Title: ALG1 – ALG1 chitobiosyldiphosphodolichol beta-mannosyltransferase, Sus scrofa [A0A5G2R104]

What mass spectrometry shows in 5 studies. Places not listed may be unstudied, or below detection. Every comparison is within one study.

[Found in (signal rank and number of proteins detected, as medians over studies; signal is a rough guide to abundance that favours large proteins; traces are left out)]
* anterior pituitary cells; rank 2600 of 6400 (1 study)
* pituitary gland; rank 3300 of 6400 (1 study)
* pancreas; rank 3500 of 6500 (2 studies, 3200 to 3700)
* endometrium; rank 3600 of 5100 (1 study)